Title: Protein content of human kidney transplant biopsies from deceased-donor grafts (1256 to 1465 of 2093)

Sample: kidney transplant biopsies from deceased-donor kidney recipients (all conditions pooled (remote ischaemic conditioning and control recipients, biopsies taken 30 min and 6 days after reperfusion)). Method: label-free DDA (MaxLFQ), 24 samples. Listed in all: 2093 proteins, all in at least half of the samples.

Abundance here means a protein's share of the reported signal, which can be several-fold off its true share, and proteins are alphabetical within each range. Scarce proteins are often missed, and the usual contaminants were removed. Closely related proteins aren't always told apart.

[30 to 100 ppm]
Palmitoyl-protein thioesterase ABHD10, mitochondrial (ABHD10)
Adipocyte enhancer-binding protein 1 (AEBP1)
Aldo-keto reductase family 1 member B10 (AKR1B10)
V-type proton ATPase subunit B, kidney isoform (ATP6V1B1)
Carbonic anhydrase 4 (CA4)
Cysteine-rich protein 1 (CRIP1)
Neutrophil defensin 3 (DEFA3/DEFA1)
Dematin (DMTN)
Eukaryotic translation initiation factor 1A, X-chromosomal (EIF1AX/EIF1AY)
Laminin subunit alpha-4 (LAMA4)
Neutrophil gelatinase-associated lipocalin (LCN2)
NADH dehydrogenase [ubiquinone] 1 alpha subcomplex subunit 12 (NDUFA12)
3-oxoacyl-[acyl-carrier-protein] synthase, mitochondrial (OXSM)
Prefoldin subunit 6 (PFDN6)
Putative peptidyl-tRNA hydrolase PTRHD1 (PTRHD1)
Endophilin-A2 (SH3GL1)
Sodium-dependent phosphate transport protein 4 (SLC17A3)
Staphylococcal nuclease domain-containing protein 1 (SND1)
Small nuclear ribonucleoprotein Sm D1 (SNRPD1)
Sorting nexin-6 (SNX6)
Protein SGT1 homolog (SUGT1)
Sulfotransferase 1C2 (SULT1C2)
T-complex protein 1 subunit alpha (TCP1)
TIR domain-containing adapter molecule 2 (TICAM2/TMED7)
Thiol S-methyltransferase TMT1A (TMT1A)
Thyroid receptor-interacting protein 11 (TRIP11)
Splicing factor U2AF 65 kDa subunit (U2AF2)
SUMO-conjugating enzyme UBC9 (UBE2I)

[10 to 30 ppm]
Mth938 domain-containing protein (AAMDC)
Isobutyryl-CoA dehydrogenase, mitochondrial (ACAD8)
Angiotensin-converting enzyme 2 (ACE2)
Peroxisomal acyl-coenzyme A oxidase 1 (ACOX1)
Acyl-CoA synthetase short-chain family member 3, mitochondrial (ACSS3)
Actin-related protein 2 (ACTR2)
Mitochondrial inner membrane m-AAA protease component AFG3L2 (AFG3L2)
Afamin (AFM)
AH receptor-interacting protein (AIP)
Aldehyde dehydrogenase family 3 member A2 (ALDH3A2)
DNA repair nuclease/redox regulator APEX1 (APEX1)
Amyloid-beta precursor protein (APP)
Rho GTPase-activating protein 1 (ARHGAP1)
Actin-related protein 2/3 complex subunit 2 (ARPC2)
Arpin (ARPIN)
ATPase inhibitor, mitochondrial (ATP5IF1)
ATP synthase F(0) complex subunit f, mitochondrial (ATP5MF)
ATP synthase F(0) complex subunit g, mitochondrial (ATP5MG)
V-type proton ATPase subunit H (ATP6V1H)
Ataxin-2-like protein (ATXN2L)
BAG family molecular chaperone regulator 1 (BAG1)
Large proline-rich protein BAG6 (BAG6)
BAR/IMD domain-containing adapter protein 2 (BAIAP2)
Complement component C8 beta chain (C8B)
Chromobox protein homolog 1 (CBX1)
Cell cycle and apoptosis regulator protein 2 (CCAR2)
Coiled-coil domain-containing protein 22 (CCDC22)
T-complex protein 1 subunit eta (CCT7)
CD44 antigen (CD44)
CD5 antigen-like (CD5L)
HLA class II histocompatibility antigen gamma chain (CD74)
Cell division cycle 5-like protein (CDC5L)
CDGSH iron-sulfur domain-containing protein 1 (CISD1)
Creatine kinase S-type, mitochondrial (CKMT2)
ATP-dependent Clp protease proteolytic subunit, mitochondrial (CLPP)
COX assembly mitochondrial protein homolog (CMC1)
2',3'-cyclic-nucleotide 3'-phosphodiesterase (CNP)
Collagen alpha-1(XXI) chain (COL21A1)
Collagen alpha-1(V) chain (COL5A1)
Catechol O-methyltransferase (COMT)
Coatomer subunit beta' (COPB2)
Coatomer subunit epsilon (COPE)
Protein disulfide isomerase CRELD2 (CRELD2)
Alpha-crystallin A chain (CRYAA)
Cleavage stimulation factor subunit 2 (CSTF2)
CXXC motif containing zinc binding protein (CZIB)
Dynactin subunit 3 (DCTN3)
DnaJ homolog subfamily A member 2 (DNAJA2)
Dynamin-2 (DNM2/DNM3/DNM1)
Protein dpy-30 homolog (DPY30)
Dual specificity protein phosphatase 3 (DUSP3)
Cytoplasmic dynein 1 light intermediate chain 2 (DYNC1LI2)
Endothelial differentiation-related factor 1 (EDF1)
Elongation factor 1-gamma (EEF1G)
Elongin-C (ELOC)
Alpha-endosulfine (ENSA)
Band 4.1-like protein 1 (EPB41L1)
ELKS/Rab6-interacting/CAST family member 1 (ERC1)
Espin (ESPN)
Envoplakin (EVPL)
Coagulation factor XIII A chain (F13A1)
Protein FAM151A (FAM151A)
Ferrochelatase, mitochondrial (FECH)
Bis(5'-adenosyl)-triphosphatase (FHIT)
Four and a half LIM domains protein 3 (FHL3)
Fructosamine-3-kinase (FN3K)
FRAS1-related extracellular matrix protein 2 (FREM2)
Plasma alpha-L-fucosidase (FUCA2)
Guanidinoacetate N-methyltransferase (GAMT)
Vitamin D-binding protein (GC)
Glutaryl-CoA dehydrogenase, mitochondrial (GCDH)
FAD-linked sulfhydryl oxidase ALR (GFER)
GRB10-interacting GYF protein 2 (GIGYF2)
Glycerol kinase 2 (GK2)
G-protein coupled receptor family C group 5 member C (GPRC5C)
Beta-glucuronidase (GUSB)
2-Hydroxyacid oxidase 2 (HAO2)
Haloacid dehalogenase-like hydrolase domain-containing protein 2 (HDHD2)
Hepatocyte growth factor-regulated tyrosine kinase substrate (HGS)
Huntingtin-interacting protein 1-related protein (HIP1R)
Hydroxymethylglutaryl-CoA synthase, mitochondrial (HMGCS2)
Heat shock protein beta-8 (HSPB8)
Putative hydroxypyruvate isomerase (HYI)
Isocitrate dehydrogenase [NAD] subunit beta, mitochondrial (IDH3B)
Immunoglobulin heavy variable 1-2 (IGHV1-2)
Immunoglobulin kappa variable 1D-33 (IGKV1D-33)
NF-kappa-B essential modulator (IKBKG)
Ras GTPase-activating-like protein IQGAP2 (IQGAP2)
Kynurenine--oxoglutarate transaminase 1 (KYAT1)
Ragulator complex protein LAMTOR5 (LAMTOR5)
Protein lin-7 homolog C (LIN7C)
LIM and cysteine-rich domains protein 1 (LMCD1)
Protein LZIC (LZIC)
Mesencephalic astrocyte-derived neurotrophic factor (MANF)
Muscleblind-like protein 1 (MBNL1/MBNL2)
Cell surface glycoprotein MUC18 (MCAM)
Microfibrillar-associated protein 5 (MFAP5)
Mitotic interactor and substrate of PLK1 (MISP)
Large ribosomal subunit protein uL24m (MRPL24)
Large ribosomal subunit protein mL46 (MRPL46)
RNA-binding protein Musashi homolog 2 (MSI2)
S-methyl-5'-thioadenosine phosphorylase (MTAP)
5-formyltetrahydrofolate cyclo-ligase (MTHFS)
Myosin-14 (MYH14)
Alpha-soluble NSF attachment protein (NAPA)
N-acetyltransferase 8 (NAT8)
ATP-dependent (S)-NAD(P)H-hydrate dehydratase (NAXD)
NADH dehydrogenase [ubiquinone] 1 alpha subcomplex subunit 6 (NDUFA6)
NADH dehydrogenase [ubiquinone] 1 alpha subcomplex assembly factor 3 (NDUFAF3)
NADH dehydrogenase [ubiquinone] 1 beta subcomplex subunit 8, mitochondrial (NDUFB8)
NADH dehydrogenase [ubiquinone] flavoprotein 3, mitochondrial (NDUFV3)
Cysteine desulfurase (NFS1)
Nuclear pore glycoprotein p62 (NUP62)
Nuclear transport factor 2 (NUTF2)
OCIA domain-containing protein 1 (OCIAD1)
2-oxoglutarate dehydrogenase-like, mitochondrial (OGDHL)
Obg-like ATPase 1 (OLA1)
Dynamin-like GTPase OPA1, mitochondrial (OPA1)
Oxysterol-binding protein-related protein 1 (OSBPL1A)
Serine/threonine-protein kinase OSR1 (OXSR1)
Serine/threonine-protein kinase PAK 2 (PAK2/PAK3)
Protein PAXX (PAXX)
Pterin-4-alpha-carbinolamine dehydratase 2 (PCBD2)
Poly(rC)-binding protein 2 (PCBP2)
PDZ domain-containing protein 11 (PDZD11)
PHD finger-like domain-containing protein 5A (PHF5A)
Phytanoyl-CoA dioxygenase domain-containing protein 1 (PHYHD1)
Putative phospholipase B-like 2 (PLBD2)
5'-3' exonuclease PLD3 (PLD3)
Phostensin (PPP1R18)
Proteasome subunit beta type-10 (PSMB10)
Uncharacterized protein FLJ45252 (Q6ZSR9)
Rab11 family-interacting protein 5 (RAB11FIP5)
Rab GTPase-binding effector protein 1 (RABEP1)
Rab GTPase-binding effector protein 2 (RABEP2)
Ras-related protein Rap-1b (RAP1B/RAP1BL)
Reticulocalbin-3 (RCN3)
Ribonuclease 4 (RNASE4)
Large ribosomal subunit protein eL14 (RPL14)
Large ribosomal subunit protein eL20 (RPL18A)
Large ribosomal subunit protein eL33 (RPL35A)
Large ribosomal subunit protein uL10 (RPLP0/RPLP0P6)
Small ribosomal subunit protein eS8 (RPS8)
Histone deacetylase complex subunit SAP18 (SAP18)
Sarcosine dehydrogenase, mitochondrial (SARDH)
Protein scribble homolog (SCRIB)
Syndecan-4 (SDC4)
Thyroxine-binding globulin (SERPINA7)
Leukocyte elastase inhibitor (SERPINB1)
N-sulphoglucosamine sulphohydrolase (SGSH)
Endophilin-B1 (SH3GLB1)
Solute carrier family 12 member 1 (SLC12A1)
Electrogenic aspartate/glutamate antiporter SLC25A13, mitochondrial (SLC25A13)
Electrogenic sodium bicarbonate cotransporter 1 (SLC4A4)
Sodium/mannose cotransporter SLC5A10 (SLC5A10)
Sodium/glucose cotransporter 2 (SLC5A2)
Synaptosomal-associated protein 29 (SNAP29)
Protein SON (SON)
Serine/arginine-rich splicing factor 2 (SRSF2/SRSF8)
Serine/arginine-rich splicing factor 6 (SRSF6/SRSF4)
Signal transducing adapter molecule 1 (STAM)
Signal transducing adapter molecule 2 (STAM2)
E3 ubiquitin-protein ligase CHIP (STUB1)
Synapse-associated protein 1 (SYAP1)
Transforming growth factor beta-1-induced transcript 1 protein (TGFB1I1)
Trans-Golgi network integral membrane protein 2 (TGOLN2)
Thrombospondin type-1 domain-containing protein 4 (THSD4)
Mitochondrial import inner membrane translocase subunit Tim10 (TIMM10)
Mitochondrial import receptor subunit TOM70 (TOMM70)
Torsin-1A-interacting protein 1 (TOR1AIP1)
Heat shock protein 75 kDa, mitochondrial (TRAP1)
Tubulin beta-2A chain (TUBB2A)
Thioredoxin, mitochondrial (TXN2)
Thioredoxin domain-containing protein 12 (TXNDC12)
Cytochrome b-c1 complex subunit 8 (UQCRQ)
Vesicle-associated membrane protein-associated protein A (VAPA)
Vacuolar protein sorting-associated protein 28 homolog (VPS28)
von Willebrand factor A domain-containing protein 1 (VWA1)
Actin-binding protein WASF2 (WASF2)
Putative WAS protein family homolog 3 (WASH3P/WASH2P/WASHC1/…)
Actin nucleation-promoting factor WASL (WASL)
Zinc finger protein 185 (ZNF185)